**Drosophila melanogaster LKRSDH Lysine ketoglutarate reductase/saccharopine dehydrogenase, isoform A [Q9VLX0]**

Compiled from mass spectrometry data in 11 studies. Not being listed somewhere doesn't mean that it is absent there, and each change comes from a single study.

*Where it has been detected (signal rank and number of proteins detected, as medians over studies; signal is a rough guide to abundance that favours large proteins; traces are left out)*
S2 cells (Drosophila melanogaster with Cricket paralysis virus)	rank 220 of 1400 (1 study)
S2 cells	rank 220 of 1400 (1 study)
whole body	rank 1600 of 4300 (2 studies, 1300 to 2000)
flight muscle	rank 1200 of 2200 (1 study)
head	rank 1800 of 5100 (2 studies, 1500 to 2200)
larva	rank 1900 of 5100 (2 studies, 1400 to 2300)
prepupa	rank 2400 of 6900 (1 study)

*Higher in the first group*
P. entomophila infection (6 h) vs uninfected — dissected guts of adult male Drosophila melanogaster — 2.1-fold (n=5)
P. entomophila infection (16 h) vs uninfected — dissected guts of adult male Drosophila melanogaster — 2.3-fold (n=5)
P. entomophila infection (16 h) vs uninfected — dissected guts of adult female Drosophila melanogaster — 1.7-fold (n=5)

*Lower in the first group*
salm knockdown vs wild type — indirect flight muscles of adult Drosophila melanogaster — 1.8-fold (n=2)

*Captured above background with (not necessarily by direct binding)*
cytosolic V5-TurboID vs lacZ without TurboID — NeutrAvidin pull-downs of biotinylated proteins from fat body of non-ablated Drosophila melanogaster larvae, sampled at the 0 h time point — 59-fold (n=3)
dSTING-MiniTurbo pull-down vs EGFP control — streptavidin pull-downs of biotinylated proteins from Drosophila S2 cells — 3.4-fold (n=6)